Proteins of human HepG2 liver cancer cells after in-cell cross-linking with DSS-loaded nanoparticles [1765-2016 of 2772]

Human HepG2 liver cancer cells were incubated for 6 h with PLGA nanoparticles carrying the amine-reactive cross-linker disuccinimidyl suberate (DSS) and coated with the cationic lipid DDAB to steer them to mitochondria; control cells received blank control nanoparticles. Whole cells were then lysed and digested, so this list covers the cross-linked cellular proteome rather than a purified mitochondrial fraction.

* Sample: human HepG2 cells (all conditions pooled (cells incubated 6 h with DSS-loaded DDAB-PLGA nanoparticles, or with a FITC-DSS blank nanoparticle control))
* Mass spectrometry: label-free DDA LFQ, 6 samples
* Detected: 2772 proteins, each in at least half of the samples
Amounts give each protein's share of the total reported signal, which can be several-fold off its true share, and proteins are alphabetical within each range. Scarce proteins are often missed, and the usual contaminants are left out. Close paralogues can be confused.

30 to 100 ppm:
* ABCC1 – Multidrug resistance-associated protein 1 [P33527]
* ACOT1/ACOT2 – Acyl-coenzyme A thioesterase 1 [Q86TX2]
* ADH5 – Alcohol dehydrogenase class-3 [P11766]
* ADK – Adenosine kinase [P55263]
* AGK – Acylglycerol kinase, mitochondrial [Q53H12]
* AHCYL1/AHCYL2 – S-adenosylhomocysteine hydrolase-like protein 1 [O43865]
* APEH – Acylamino-acid-releasing enzyme [P13798]
* APOO – MICOS complex subunit MIC26 [Q9BUR5]
* ARMCX3 – Armadillo repeat-containing X-linked protein 3 [Q9UH62]
* ARPC3 – Actin-related protein 2/3 complex subunit 3 [O15145]
* ATAD1 – Outer mitochondrial transmembrane helix translocase [Q8NBU5]
* ATAD3B – ATPase family AAA domain-containing protein 3B [Q5T9A4]
* BCAS2 – Pre-mRNA-splicing factor SPF27 [O75934]
* CCDC124 – Coiled-coil domain-containing protein 124 [Q96CT7]
* CCDC51 – Mitochondrial potassium channel [Q96ER9]
* CD109 – CD109 antigen [Q6YHK3]
* CSRP2 – Cysteine and glycine-rich protein 2 [Q16527]
* CSTF3 – Cleavage stimulation factor subunit 3 [Q12996]
* CTNNBL1 – Beta-catenin-like protein 1 [Q8WYA6]
* CUL4B – Cullin-4B [Q13620]
* DAB2 – Disabled homolog 2 [P98082]
* DAG1 – Dystroglycan 1 [Q14118]
* DBNL – Drebrin-like protein [Q9UJU6]
* DECR2 – Peroxisomal 2,4-dienoyl-CoA reductase [(3E)-enoyl-CoA-producing] [Q9NUI1]
* DNTTIP2 – Deoxynucleotidyltransferase terminal-interacting protein 2 [Q5QJE6]
* ECPAS – Proteasome adapter and scaffold protein ECM29 [Q5VYK3]
* EHD2 – EH domain-containing protein 2 [Q9NZN4]
* EMC3 – ER membrane protein complex subunit 3 [Q9P0I2]
* EMC8 – ER membrane protein complex subunit 8 [O43402]
* ERC1 – ELKS/Rab6-interacting/CAST family member 1 [Q8IUD2]
* ERGIC3 – Endoplasmic reticulum-Golgi intermediate compartment protein 3 [Q9Y282]
* EXOSC7 – Exosome complex component RRP42 [Q15024]
* FAM98A – Protein FAM98A [Q8NCA5]
* FTL – Ferritin light chain [P02792]
* GNL2 – Nucleolar GTP-binding protein 2 [Q13823]
* HAT1 – Histone acetyltransferase type B catalytic subunit [O14929]
* HEXIM1 – Protein HEXIM1 [O94992]
* HIBCH – 3-hydroxyisobutyryl-CoA hydrolase, mitochondrial [Q6NVY1]
* HLTF – Helicase-like transcription factor [Q14527]
* HMGN1 – Non-histone chromosomal protein HMG-14 [P05114]
* HMGN5 – High mobility group nucleosome-binding domain-containing protein 5 [P82970]
* ITPRIP – Inositol 1,4,5-trisphosphate receptor-interacting protein [Q8IWB1]
* JPT1 – Jupiter microtubule associated homolog 1 [Q9UK76]
* KIF23 – Kinesin-like protein KIF23 [Q02241]
* L2HGDH – L-2-hydroxyglutarate dehydrogenase, mitochondrial [Q9H9P8]
* LIMCH1 – LIM and calponin homology domains-containing protein 1 [Q9UPQ0]
* LLPH – Protein LLP homolog [Q9BRT6]
* LRRC8A – Volume-regulated anion channel subunit LRRC8A [Q8IWT6]
* LSM6 – U6 snRNA-associated Sm-like protein LSm6 [P62312]
* LSM8 – U6 snRNA-associated Sm-like protein LSm8 [O95777]
* MAIP1 – m-AAA protease-interacting protein 1, mitochondrial [Q8WWC4]
* MAPRE1 – Microtubule-associated protein RP/EB family member 1 [Q15691]
* MEPCE – 7SK snRNA methylphosphate capping enzyme [Q7L2J0]
* MFAP1 – Microfibrillar-associated protein 1 [P55081]
* MIX23 – Protein MIX23 [Q4VC31]
* MRPL18 – Large ribosomal subunit protein uL18m [Q9H0U6]
* MRPL2 – Large ribosomal subunit protein uL2m [Q5T653]
* MRPL39 – Large ribosomal subunit protein mL39 [Q9NYK5]
* MRPS16 – Small ribosomal subunit protein bS16m [Q9Y3D3]
* MRPS18B – Small ribosomal subunit protein mS40 [Q9Y676]
* MTA3 – Metastasis-associated protein MTA3 [Q9BTC8]
* MYG1 – MYG1 exonuclease [Q9HB07]
* MYO18A – Unconventional myosin-XVIIIa [Q92614]
* NCKAP1 – Nck-associated protein 1 [Q9Y2A7]
* NDUFAF3 – NADH dehydrogenase [ubiquinone] 1 alpha subcomplex assembly factor 3 [Q9BU61]
* NDUFB1 – NADH dehydrogenase [ubiquinone] 1 beta subcomplex subunit 1 [O75438]
* NGDN – Neuroguidin [Q8NEJ9]
* NHERF1 – Na(+)/H(+) exchange regulatory cofactor NHE-RF1 [O14745]
* NOL9 – Polynucleotide 5'-hydroxyl-kinase NOL9 [Q5SY16]
* NRM – Nurim [Q8IXM6]
* NUFIP2 – FMR1-interacting protein NUFIP2 [Q7Z417]
* NUP43 – Nucleoporin Nup43 [Q8NFH3]
* NUP58 – Nucleoporin p58/p45 [Q9BVL2]
* OSBP – Oxysterol-binding protein 1 [P22059]
* OXA1L – Mitochondrial inner membrane protein OXA1L [Q15070]
* P4HA2 – Prolyl 4-hydroxylase subunit alpha-2 [O15460]
* PDCD4 – Programmed cell death protein 4 [Q53EL6]
* PDIA5 – Protein disulfide-isomerase A5 [Q14554]
* PGLS – 6-phosphogluconolactonase [O95336]
* PI4K2A – Phosphatidylinositol 4-kinase type 2-alpha [Q9BTU6]
* POLDIP2 – Polymerase delta-interacting protein 2 [Q9Y2S7]
* PPIF – Peptidyl-prolyl cis-trans isomerase F, mitochondrial [P30405]
* PPIL1 – Peptidyl-prolyl cis-trans isomerase-like 1 [Q9Y3C6]
* PPME1 – Protein phosphatase methylesterase 1 [Q9Y570]
* PPP1R13L – RelA-associated inhibitor [Q8WUF5]
* PPP3CA – Protein phosphatase 3 catalytic subunit alpha [Q08209]
* PPP5C – Serine/threonine-protein phosphatase 5 [P53041]
* PRC1 – Protein regulator of cytokinesis 1 [O43663]
* PRPF38A – Pre-mRNA-splicing factor 38A [Q8NAV1]
* PRXL2A – Peroxiredoxin-like 2A [Q9BRX8]
* PTCD3 – Small ribosomal subunit protein mS39 [Q96EY7]
* PTPN23 – Tyrosine-protein phosphatase non-receptor type 23 [Q9H3S7]
* PTTG1IP – Pituitary tumor-transforming gene 1 protein-interacting protein [P53801]
* RAB27B/RAB27A – Ras-related protein Rab-27B [O00194]
* RAB34 – Ras-related protein Rab-34 [Q9BZG1]
* RAB35 – Ras-related protein Rab-35 [Q15286]
* RBM17 – Splicing factor 45 [Q96I25]
* RBM34 – RNA-binding protein 34 [P42696]
* RDH14 – Retinol dehydrogenase 14 [Q9HBH5]
* RHOB – Rho-related GTP-binding protein RhoB [P62745]
* RMDN3 – Regulator of microtubule dynamics protein 3 [Q96TC7]
* RNF40 – E3 ubiquitin-protein ligase BRE1B [O75150]
* RPP30 – Ribonuclease P protein subunit p30 [P78346]
* SEC23IP – SEC23-interacting protein [Q9Y6Y8]
* SEC62 – Translocation protein SEC62 [Q99442]
* SLC27A4 – Long-chain fatty acid transport protein 4 [Q6P1M0]
* SLC29A1 – Equilibrative nucleoside transporter 1 [Q99808]
* SLTM – SAFB-like transcription modulator [Q9NWH9]
* SMARCD1 – SWI/SNF-related matrix-associated actin-dependent regulator of chromatin subfamily D member 1 [Q96GM5]
* SMARCD2 – SWI/SNF-related matrix-associated actin-dependent regulator of chromatin subfamily D member 2 [Q92925]
* SNX6 – Sorting nexin-6 [Q9UNH7]
* SPR – Sepiapterin reductase [P35270]
* STX7 – Syntaxin-7 [O15400]
* TAP2 – Antigen peptide transporter 2 [Q03519]
* THOC3 – THO complex subunit 3 [Q96J01]
* TM9SF1 – Transmembrane 9 superfamily member 1 [O15321]
* TMEM70 – Transmembrane protein 70, mitochondrial [Q9BUB7]
* TOR1A – Torsin-1A [O14656]
* TRMT1 – tRNA (guanine(26)-N(2))-dimethyltransferase [Q9NXH9]
* TXNRD2 – Thioredoxin reductase 2, mitochondrial [Q9NNW7]
* UBXN7 – UBX domain-containing protein 7 [O94888]
* XAB2 – Pre-mRNA-splicing factor SYF1 [Q9HCS7]
* YLPM1 – YLP motif-containing protein 1 [P49750]

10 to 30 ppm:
* AARS2 – Alanine--tRNA ligase, mitochondrial [Q5JTZ9]
* ABHD12 – Lysophosphatidylserine lipase ABHD12 [Q8N2K0]
* ALDH5A1 – Succinate-semialdehyde dehydrogenase, mitochondrial [P51649]
* ALDH6A1 – Methylmalonate-semialdehyde/malonate-semialdehyde dehydrogenase [acylating], mitochondrial [Q02252]
* ALG1 – Chitobiosyldiphosphodolichol beta-mannosyltransferase [Q9BT22]
* ALG8 – Dolichyl pyrophosphate Glc1Man9GlcNAc2 alpha-1,3-glucosyltransferase [Q9BVK2]
* APOBEC3C – DNA dC->dU-editing enzyme APOBEC-3C [Q9NRW3]
* ARHGEF1 – Rho guanine nucleotide exchange factor 1 [Q92888]
* ARID1A – AT-rich interactive domain-containing protein 1A [O14497]
* CAP2 – Adenylyl cyclase-associated protein 2 [P40123]
* CARHSP1 – Calcium-regulated heat-stable protein 1 [Q9Y2V2]
* CARM1 – Histone-arginine methyltransferase CARM1 [Q86X55]
* CAV2 – Caveolin-2 [P51636]
* CD81 – CD81 antigen [P60033]
* CDK9 – Cyclin-dependent kinase 9 [P50750]
* CEMIP2 – Cell surface hyaluronidase CEMIP2 [Q9UHN6]
* CMBL – Carboxymethylenebutenolidase homolog [Q96DG6]
* CNDP2 – Cytosolic non-specific dipeptidase [Q96KP4]
* COA3 – Cytochrome c oxidase assembly factor 3 homolog, mitochondrial [Q9Y2R0]
* COL15A1 – Collagen alpha-1(XV) chain [P39059]
* COL4A2 – Collagen alpha-2(IV) chain [P08572]
* COPS6 – COP9 signalosome complex subunit 6 [Q7L5N1]
* COPS8 – COP9 signalosome complex subunit 8 [Q99627]
* COPZ1 – Coatomer subunit zeta-1 [P61923]
* CORO1B – Coronin-1B [Q9BR76]
* CPSF3 – Cleavage and polyadenylation specificity factor subunit 3 [Q9UKF6]
* CRKL – Crk-like protein [P46109]
* CSDE1 – Cold shock domain-containing protein E1 [O75534]
* CTR9 – RNA polymerase-associated protein CTR9 homolog [Q6PD62]
* CXADR – Coxsackievirus and adenovirus receptor [P78310]
* CYRIB – CYFIP-related Rac1 interactor B [Q9NUQ9]
* DCAF13 – DDB1- and CUL4-associated factor 13 [Q9NV06]
* DDAH1 – N(G),N(G)-dimethylarginine dimethylaminohydrolase 1 [O94760]
* DDX50 – ATP-dependent RNA helicase DDX50 [Q9BQ39]
* DYNC1LI1 – Cytoplasmic dynein 1 light intermediate chain 1 [Q9Y6G9]
* EHD4 – EH domain-containing protein 4 [Q9H223]
* EPHA2 – Ephrin type-A receptor 2 [P29317]
* EPS15L1 – Epidermal growth factor receptor substrate 15-like 1 [Q9UBC2]
* EPS8L2 – Epidermal growth factor receptor kinase substrate 8-like protein 2 [Q9H6S3]
* EXOC4 – Exocyst complex component 4 [Q96A65]
* EXOSC5 – Exosome complex component RRP46 [Q9NQT4]
* FAHD1 – Oxaloacetate tautomerase FAHD1, mitochondrial [Q6P587]
* FAM136A – Protein FAM136A [Q96C01]
* FIS1 – Mitochondrial fission 1 protein [Q9Y3D6]
* FXR2 – RNA-binding protein FXR2 [P51116]
* GALNT7 – N-acetylgalactosaminyltransferase 7 [Q86SF2]
* GLRX5 – Glutaredoxin-related protein 5, mitochondrial [Q86SX6]
* GRN – Progranulin [P28799]
* GYS1 – Glycogen [starch] synthase, muscle [P13807]
* HSD17B12 – Very-long-chain 3-oxoacyl-CoA reductase [Q53GQ0]
* IDH3G – Isocitrate dehydrogenase [NAD] subunit gamma, mitochondrial [P51553]
* IGF2BP1 – Insulin-like growth factor 2 mRNA-binding protein 1 [Q9NZI8]
* IPO8 – Importin-8 [O15397]
* ISOC2 – Isochorismatase domain-containing protein 2 [Q96AB3]
* ITGA6 – Integrin alpha-6 [P23229]
* JUNB – Transcription factor JunB [P17275]
* KPNA6 – Importin subunit alpha-7 [O60684]
* LARS2 – Leucine--tRNA ligase, mitochondrial [Q15031]
* MACROD1 – ADP-ribose glycohydrolase MACROD1 [Q9BQ69]
* MAPK1 – Mitogen-activated protein kinase 1 [P28482]
* MCTS1 – Malignant T-cell-amplified sequence 1 [Q9ULC4]
* MIA3 – Transport and Golgi organization protein 1 homolog [Q5JRA6]
* MRPL24 – Large ribosomal subunit protein uL24m [Q96A35]
* MRPL38 – Large ribosomal subunit protein mL38 [Q96DV4]
* MRPL58 – Large ribosomal subunit protein mL62 [Q14197]
* MRPS27 – Small ribosomal subunit protein mS27 [Q92552]
* MRPS28 – Small ribosomal subunit protein bS1m [Q9Y2Q9]
* MYO1E – Unconventional myosin-Ie [Q12965]
* NAA50 – N-alpha-acetyltransferase 50 [Q9GZZ1]
* NANS – N-acetylneuraminate-9-phosphate synthase [Q9NR45]
* NAPRT – Nicotinate phosphoribosyltransferase [Q6XQN6]
* NCAPG – Condensin complex subunit 3 [Q9BPX3]
* NDUFB8 – NADH dehydrogenase [ubiquinone] 1 beta subcomplex subunit 8, mitochondrial [O95169]
* NELFA – Negative elongation factor A [Q9H3P2]
* NME3 – Nucleoside diphosphate kinase 3 [Q13232]
* NRAS/HRAS – GTPase NRas [P01111]
* PAF1 – RNA polymerase II-associated factor 1 homolog [Q8N7H5]
* PAPSS1 – Bifunctional 3'-phosphoadenosine 5'-phosphosulfate synthase 1 [O43252]
* PBXIP1 – Pre-B-cell leukemia transcription factor-interacting protein 1 [Q96AQ6]
* PFDN5 – Prefoldin subunit 5 [Q99471]
* PITPNB – Phosphatidylinositol transfer protein beta isoform [P48739]
* PKP3 – Plakophilin-3 [Q9Y446]
* POLD2 – DNA polymerase delta subunit 2 [P49005]
* POLR2H – DNA-directed RNA polymerases I, II, and III subunit RPABC3 [P52434]
* PPP4R2 – Serine/threonine-protein phosphatase 4 regulatory subunit 2 [Q9NY27]
* PREB – Guanine nucleotide-exchange factor SEC12 [Q9HCU5]
* PRKAR1A – cAMP-dependent protein kinase type I-alpha regulatory subunit [P10644]
* PRPF3 – U4/U6 small nuclear ribonucleoprotein Prp3 [O43395]
* PRRC1 – Protein PRRC1 [Q96M27]
* PTDSS1 – Phosphatidylserine synthase 1 [P48651]
* PTGES – Prostaglandin E synthase [O14684]
* PUS1 – Pseudouridylate synthase 1 homolog [Q9Y606]
* PVR – Poliovirus receptor [P15151]
* RAB32 – Ras-related protein Rab-32 [Q13637]
* RAB5B – Ras-related protein Rab-5B [P61020]
* RBM12B – RNA-binding protein 12B [Q8IXT5]
* RBM42 – RNA-binding protein 42 [Q9BTD8]
* RCOR1/RCOR3 – REST corepressor 1 [Q9UKL0]
* RPA3 – Replication protein A 14 kDa subunit [P35244]
* RPF1 – Ribosome production factor 1 [Q9H9Y2]
* RSAD2 – S-adenosylmethionine-dependent nucleotide dehydratase RSAD2 [Q8WXG1]
* SEL1L – Protein sel-1 homolog 1 [Q9UBV2]
* SLC25A17 – Peroxisomal membrane protein PMP34 [O43808]
* SLC35B2 – Adenosine 3'-phospho 5'-phosphosulfate transporter 1 [Q8TB61]
* SLC39A14 – Metal cation symporter ZIP14 [Q15043]
* SMCHD1 – Structural maintenance of chromosomes flexible hinge domain-containing protein 1 [A6NHR9]
* SNAP23 – Synaptosomal-associated protein 23 [O00161]
* SNW1 – SNW domain-containing protein 1 [Q13573]
* SNX2 – Sorting nexin-2 [O60749]
* STUB1 – E3 ubiquitin-protein ligase CHIP [Q9UNE7]
* SUGP2 – SURP and G-patch domain-containing protein 2 [Q8IX01]
* SYNGR2 – Synaptogyrin-2 [O43760]
* TFAP2A – Transcription factor AP-2-alpha [P05549]
* TK1 – Thymidine kinase, cytosolic [P04183]
* TMED5 – Transmembrane emp24 domain-containing protein 5 [Q9Y3A6]
* TMEM106B – Transmembrane protein 106B [Q9NUM4]
* TMEM11 – Transmembrane protein 11, mitochondrial [P17152]
* TNPO3 – Transportin-3 [Q9Y5L0]
* TOMM34 – Mitochondrial import receptor subunit TOM34 [Q15785]
* TPX2 – Targeting protein for Xklp2 [Q9ULW0]
* TXLNA – Alpha-taxilin [P40222]
* UBQLN4 – Ubiquilin-4 [Q9NRR5]
* UBR5 – E3 ubiquitin-protein ligase UBR5 [O95071]
* URB1 – Nucleolar pre-ribosomal-associated protein 1 [O60287]
* UTP14A – U3 small nucleolar RNA-associated protein 14 homolog A [Q9BVJ6]
* UTP6 – U3 small nucleolar RNA-associated protein 6 homolog [Q9NYH9]
* VRK1 – Serine/threonine-protein kinase VRK1 [Q99986]
* WDR75 – WD repeat-containing protein 75 [Q8IWA0]
* WDR82 – WD repeat-containing protein 82 [Q6UXN9]